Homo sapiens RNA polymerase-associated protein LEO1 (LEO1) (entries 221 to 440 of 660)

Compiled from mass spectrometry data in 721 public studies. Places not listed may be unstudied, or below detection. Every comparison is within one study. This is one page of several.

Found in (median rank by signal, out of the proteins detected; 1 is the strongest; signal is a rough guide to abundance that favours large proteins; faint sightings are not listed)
PLB-985 cells — rank 2800 of 5900 (1 study)
MDA-MB-231 cells — rank 2800 of 5600 (21 studies, middle half 2200 to 3700)
Panc-1 cells — rank 3000 of 6600 (5 studies, 1200 to 3500)
MKL-1 cells (Homo sapiens with Merkel cell polyomavirus) — rank 2300 of 3900 (1 study)
RS4;11 cells — rank 2800 of 5800 (1 study)
A549-ACE2 cells (Homo sapiens with Severe acute respiratory syndrome-related coronavirus) — rank 2800 of 5700 (1 study)
PEO1 cells — rank 2900 of 6300 (1 study)
astrocytes (Homo sapiens with Human immunodeficiency virus 1 with Severe acute respiratory syndrome coronavirus 2) — rank 2800 of 5600 (1 study)
cancer cell lines — rank 3100 of 6900 (2 studies, 3000 to 3200)
MIA PaCa-2 cells — rank 2800 of 5700 (8 studies, middle half 2400 to 3300)
memory T cells — rank 2800 of 5500 (1 study)
H460 cells — rank 2600 of 4800 (2 studies, 1300 to 3900)
RKO cells — rank 3000 of 6500 (6 studies, 2300 to 3600)
MCF10A cells — rank 3200 of 7300 (4 studies, 2500 to 4100)
KM12SM cells — rank 3100 of 6700 (1 study)
C-28/I2 cells — rank 2300 of 3800 (1 study)
neural progenitor cells — rank 3200 of 7300 (3 studies, 2900 to 3300)
SK-N-SH cells (Homo sapiens with Severe acute respiratory syndrome coronavirus 2) — rank 2600 of 4600 (1 study)
MM.1S cells — rank 3000 of 6400 (6 studies, 2200 to 3700)
DLD-1 cells — rank 3300 of 7800 (4 studies, 1600 to 3900)
PL-21 cells — rank 2900 of 5700 (1 study)
SW48 cells — rank 2200 of 3400 (1 study)
SK-OV-3 cells — rank 2400 of 3900 (2 studies, 1600 to 3100)
pericytes (Homo sapiens with Severe acute respiratory syndrome coronavirus 2) — rank 3100 of 6500 (1 study)
iPSC-derived cardioids — rank 2600 of 4600 (1 study)
Ramos cells — rank 3100 of 6600 (3 studies, 2000 to 3200)
LS174T cells — rank 3000 of 6000 (1 study)
U251 cells — rank 3100 of 6600 (2 studies, 2800 to 3400)
placenta barrier model — rank 3300 of 7200 (1 study)
H9 embryonic stem cells — rank 2600 of 4600 (1 study)
MDA-MB-468 cells — rank 3100 of 6700 (3 studies, 3100 to 3900)
SCC-25 cells — rank 2200 of 3300 (1 study)
MOLM-13 cells — rank 2900 of 5800 (3 studies, 2000 to 3000)
D283 Med cells — rank 3800 of 9600 (1 study)
pelvis bone marrow — rank 2900 of 5500 (1 study)
EA.hy926 cells — rank 3400 of 7900 (2 studies, 3200 to 3600)
mammary epithelial and breast cancer cell lines — rank 2500 of 4300 (1 study)
dermal microvascular endothelial cells — rank 3200 of 6700 (2 studies, 2600 to 3700)
UM-UC-3 cells — rank 2800 of 5200 (1 study)
lymphoma cell lines — rank 3700 of 9100 (1 study)
SQ20B cells — rank 2200 of 3200 (1 study)
U-87 MG cells — rank 3500 of 7900 (2 studies, 3000 to 3900)
endothelial colony forming cells — rank 3600 of 8300 (1 study)
AC16 cells (Homo sapiens with Severe acute respiratory syndrome coronavirus 2) — rank 2600 of 4400 (1 study)
MelJuSo cells — rank 2800 of 5000 (2 studies, 2300 to 3200)
cerebral organoids — rank 3200 of 6500 (6 studies, 2700 to 4300)
TIG-3 cells — rank 3200 of 6700 (1 study)
SeAx cells — rank 2300 of 3500 (1 study)
H441 cells — rank 3500 of 7700 (2 studies, 3200 to 3800)
VCaP cells — rank 3100 of 6300 (2 studies, 2400 to 3800)
PNT1A cells — rank 2900 of 5300 (1 study)
iPSC-derived neuronal cells — rank 3500 of 7600 (1 study)
A549 cells (Homo sapiens with Severe acute respiratory syndrome coronavirus 2) — rank 2900 of 5500 (2 studies, 1900 to 4000)
Calu-3 cells — rank 3400 of 7400 (2 studies, 2200 to 4700)
pericytes (Homo sapiens with Human immunodeficiency virus 1 with Severe acute respiratory syndrome coronavirus 2) — rank 3200 of 6500 (1 study)
osteosarcoma cells — rank 3400 of 7100 (1 study)
astrocytes (Homo sapiens with Severe acute respiratory syndrome coronavirus 2) — rank 3000 of 5600 (1 study)
451Lu cells — rank 2500 of 4000 (1 study)
NIH:OVCAR-3 cells — rank 2800 of 4900 (1 study)
induced neurons — rank 3500 of 7600 (3 studies, 2800 to 3900)
Caco-2 cells (Homo sapiens with Severe acute respiratory syndrome coronavirus 2) — rank 2900 of 5200 (3 studies, 2300 to 3500)
vertebra bone marrow — rank 3000 of 5400 (1 study)
SW620 cells — rank 3300 of 6800 (3 studies, 3000 to 3400)
iPSC-derived podocytes — rank 2300 of 3400 (1 study)
A375R cells — rank 3000 of 5600 (1 study)
iPSC-derived endothelial cells — rank 3300 of 6700 (1 study)
neurons — rank 3100 of 5800 (1 study)
induced hepatocytes — rank 3100 of 5900 (1 study)
Ewing sarcoma cells — rank 3500 of 7300 (1 study)
PC-3 cells — rank 3500 of 7500 (5 studies, 3000 to 5100)
esophagus — rank 2800 of 4600 (2 studies, 2000 to 3500)
Ewing sarcoma xenograft tumors (Homo sapiens with Mus musculus) — rank 3000 of 5600 (1 study)
colon organoids — rank 3500 of 7500 (1 study)
Huh7 xenograft tumor (Homo sapiens with Mus musculus) — rank 2700 of 4400 (1 study)
BE(2)-C cells — rank 3000 of 5400 (2 studies, 2200 to 3800)
HUVEC-CS cells — rank 3200 of 5900 (1 study)
HK-2 cells (Homo sapiens with Severe acute respiratory syndrome coronavirus 2) — rank 2700 of 4300 (1 study)
RC-K8 cells — rank 3600 of 7800 (1 study)
KM12C cells — rank 3400 of 6800 (1 study)
renal proximal tubular epithelial cells — rank 3600 of 7500 (1 study)
EGI-1 cells — rank 3100 of 5800 (1 study)
dental pulp stem cells — rank 2700 of 4400 (1 study)
astrocytes — rank 3100 of 5600 (1 study)
NCI-H660 cells — rank 4000 of 9500 (1 study)
bladder cancer cell lines — rank 2900 of 4900 (1 study)
pancreatic neuroendocrine neoplasm — rank 3500 of 7000 (1 study)
HFFF-TERT fibroblasts (Homo sapiens with human cytomegalovirus) — rank 3200 of 5800 (1 study)
vertebra — rank 3200 of 5700 (1 study)
ARPE-19 cells — rank 3400 of 6600 (2 studies, 3300 to 3500)
testis — rank 3200 of 5700 (1 study)
pluripotent stem cell-derived neurons — rank 2700 of 4100 (1 study)
NT2-D1 cells — rank 2900 of 4800 (1 study)
medulloblastoma tumor — rank 3800 of 8300 (1 study)
double-positive cells — rank 3200 of 5800 (1 study)
renal proximal tubular epithelial cells (Homo sapiens with BK polyomavirus) — rank 3700 of 7500 (1 study)
HFF-1 cells (Homo sapiens with Human betaherpesvirus 5) — rank 3000 of 5100 (1 study)
hTERT RPE-1 cells — rank 3600 of 7100 (3 studies, 2500 to 3700)
SD-1 cells — rank 3200 of 5700 (1 study)
BT-474 cells — rank 3300 of 6100 (3 studies, 2400 to 3800)
ME-1 cells — rank 3200 of 5800 (1 study)
CD8+ CAR-T cells — rank 3400 of 6400 (1 study)
mesenchymal stem cells — rank 3600 of 7200 (2 studies, 3200 to 4000)
U2OS cells — rank 3700 of 7400 (9 studies, middle half 3200 to 3700)
giant cell tumor of bone cells — rank 3600 of 7000 (1 study)
Capan-2 cells — rank 3000 of 4900 (1 study)
Huh7 cells (Homo sapiens with MERS coronavirus) — rank 3600 of 6900 (1 study)
prostate cancer organoids — rank 3600 of 7100 (1 study)
peripheral blood mononuclear cells — rank 3400 of 6100 (4 studies, 2900 to 4000)
retinal pigment epithelium — rank 3600 of 7100 (1 study)
BLM cells — rank 3800 of 7700 (1 study)
adrenal gland — rank 3400 of 6300 (1 study)
DKFZ-BT66 cells — rank 3300 of 5700 (1 study)
HFFF-TERT fibroblasts (Homo sapiens with Human betaherpesvirus 5) — rank 3600 of 7000 (2 studies, 3200 to 4100)
SKOV3-IP1 cells — rank 3400 of 6300 (1 study)
AsPC-1 cells — rank 3500 of 6700 (1 study)
THP-1 macrophages — rank 3200 of 5500 (5 studies, 2300 to 4800)
fibroblasts (Homo sapiens with human cytomegalovirus) — rank 3500 of 6600 (1 study)
AGS cells — rank 3100 of 5300 (3 studies, 2900 to 3300)
GAMG cells — rank 3600 of 7000 (2 studies, 2800 to 4500)
patient-derived glioblastoma cells — rank 2800 of 4100 (1 study)
U1 cells (Homo sapiens with Human immunodeficiency virus 1) — rank 3500 of 6400 (1 study)
NCI-H1975 cells — rank 3900 of 7900 (1 study)
Panc 10.05 cells — rank 3200 of 5500 (1 study)
pericytes — rank 3500 of 6500 (1 study)
HFFF2 cells — rank 3600 of 6700 (1 study)
T cells — rank 2900 of 4400 (3 studies, 2400 to 3400)
skin — rank 3200 of 5200 (1 study)
DKFZ-BT40 cells — rank 3300 of 5600 (1 study)
HPAC cells — rank 3500 of 6100 (1 study)
A549 cells (Homo sapiens with Human adenovirus C serotype 5) — rank 3300 of 5600 (1 study)
tumor — rank 3500 of 6200 (1 study)
HPAF-II cells — rank 3100 of 4900 (1 study)
dermal fibroblasts — rank 3400 of 5900 (3 studies, 1900 to 4500)
skin fibroblasts — rank 3800 of 7300 (2 studies, 3800 to 3900)
SK-N-BE(2)-C cells — rank 3100 of 4700 (1 study)
bronchial epithelial cells — rank 3300 of 5500 (1 study)
Hs 578T cells — rank 3400 of 5600 (2 studies, 2900 to 3900)
A673 cells — rank 3500 of 5900 (2 studies, 3400 to 3600)
keratinocytes — rank 2900 of 4200 (1 study)
brain microvascular endothelial cells — rank 3700 of 6500 (2 studies)
RH36 cells — rank 3000 of 4300 (1 study)
glioblastoma cells — rank 3800 of 7200 (3 studies, 3800 to 4700)
valve interstitial cells — rank 3900 of 7600 (1 study)
SW480 cells — rank 3800 of 6900 (7 studies, 1900 to 4400)
OE33 cells — rank 3400 of 5500 (1 study)
A-498 cells — rank 3900 of 7400 (1 study)
K029A cells — rank 3700 of 6600 (1 study)
medulloblastoma — rank 4000 of 7700 (2 studies, 3800 to 4200)
iPSC-derived microglia — rank 3800 of 6700 (2 studies, 3700 to 3800)
tonsil — rank 3200 of 5000 (1 study)
CD34+ hematopoietic stem/progenitor cells — rank 3900 of 7000 (1 study)
lentoid bodies — rank 4300 of 8700 (1 study)
iPSC-derived astrocytes (Homo sapiens with JC polyomavirus) — rank 4100 of 7600 (1 study)
BT40 cells — rank 3200 of 4600 (1 study)
bone marrow mesenchymal stem cells — rank 3900 of 7100 (1 study)
bronchial epithelial cells (Homo sapiens with Severe acute respiratory syndrome-related coronavirus) — rank 3500 of 5400 (1 study)
pelvis — rank 3500 of 5400 (1 study)
cardiac organoids — rank 3400 of 5100 (2 studies, 2100 to 4600)
leukemic stem/progenitor cells — rank 4200 of 7800 (1 study)
IGROV1 cells — rank 3400 of 5200 (1 study)
cervical squamous cell carcinoma cells — rank 3800 of 6300 (1 study)
QBI-293 cells — rank 3900 of 7000 (1 study)
bronchial epithelial cells (Homo sapiens with Severe acute respiratory syndrome coronavirus 2) — rank 3500 of 5400 (1 study)
cholangiocytes — rank 4100 of 7500 (1 study)
NCI-H2030 cells — rank 3600 of 5600 (2 studies, 2900 to 4200)
foreskin fibroblasts — rank 4000 of 7200 (1 study)
ovarian clear cell carcinoma cells — rank 3700 of 6100 (1 study)
mobilized peripheral blood CD34+ cells — rank 4300 of 8300 (1 study)
GSC456 glioblastoma stem cells — rank 4000 of 7000 (1 study)
brain — rank 3800 of 6300 (1 study)
cultured breast cell line — rank 4000 of 6900 (1 study)
SW1990 cells — rank 4000 of 7000 (1 study)
osteoblasts — rank 4000 of 7100 (1 study)
HCCLM3 cells — rank 3700 of 5800 (1 study)
neutrophils — rank 3400 of 5000 (1 study)
cortical organoids — rank 3800 of 6100 (1 study)
microglia — rank 4100 of 7200 (1 study)
BJ-5ta cells — rank 3900 of 6400 (1 study)
umbilical vein endothelial cells — rank 3700 of 5900 (3 studies, 3100 to 4200)
CD4+CCR6+ T cells — rank 3400 of 5000 (1 study)
colorectal tumor — rank 4900 of 10000 (1 study)
neural stem cells — rank 4500 of 8400 (2 studies, 2800 to 6100)
A549-hACE2 cells — rank 4000 of 6700 (1 study)
HPNE cells — rank 3500 of 4900 (1 study)
transplanted colon organoids — rank 4000 of 6700 (1 study)
A549-hACE2 cells (Homo sapiens with Severe acute respiratory syndrome coronavirus 2) — rank 4000 of 6700 (1 study)
aortic endothelial cells — rank 4600 of 8600 (1 study)
cancer-associated fibroblasts — rank 4100 of 6700 (2 studies, 3700 to 4500)
OECM-1 cells — rank 4100 of 6700 (1 study)
BT-549 cells — rank 4200 of 7000 (3 studies, 2600 to 4200)
LPS141 cells — rank 4100 of 6600 (1 study)
ovarian tumor — rank 4300 of 7300 (3 studies, 4200 to 4300)
brain endothelial cells — rank 4700 of 8500 (1 study)
HUVEC — rank 4100 of 6500 (5 studies, 2600 to 4600)
MDA-MB-231-LM2 cells — rank 3800 of 5600 (1 study)
monocyte-derived macrophages — rank 3900 of 5900 (3 studies, 3900 to 4000)
pancreas — rank 4000 of 6200 (1 study)
lung endothelial cells — rank 4700 of 8500 (1 study)
kidney endothelial cells — rank 4700 of 8500 (1 study)
liver — rank 4400 of 7500 (2 studies, 3900 to 4900)
fibroblasts (Homo sapiens with Human betaherpesvirus 5) — rank 4300 of 6900 (1 study)
differentiated neural progenitor cells — rank 4000 of 5900 (1 study)
soleus muscle — rank 4000 of 5800 (1 study)
kidney tubular epithelial cells — rank 5100 of 9200 (1 study)
cardiac endothelial cells — rank 4900 of 8400 (1 study)
SW1463 cells — rank 5000 of 8600 (1 study)
Calu-3 cells (Homo sapiens with Severe acute respiratory syndrome coronavirus 2) — rank 4700 of 7400 (3 studies, 2500 to 4900)
liver sinusoidal endothelial cells — rank 4500 of 6800 (1 study)
melanoma cells — rank 4700 of 7400 (1 study)
liver endothelial cells — rank 5000 of 8400 (1 study)
iPSC-derived neurons — rank 4600 of 6900 (5 studies, 1600 to 5700)
blood outgrowth endothelial cells — rank 5000 of 8300 (1 study)
colorectal cancer organoids — rank 4400 of 6400 (1 study)
kidney tubulointerstitium — rank 4600 of 6800 (1 study)
lung adenocarcinoma cells — rank 4700 of 7100 (2 studies, 3800 to 5500)
jejunal enteroids — rank 4600 of 6700 (1 study)
skin tumor — rank 4500 of 6500 (1 study)
THP-1 macrophages (Homo sapiens with Vaccinia virus) — rank 4800 of 7200 (1 study)
lung — rank 5700 of 8800 (3 studies, 3300 to 5800)
head and neck squamous cell carcinoma tumor — rank 5900 of 9200 (1 study)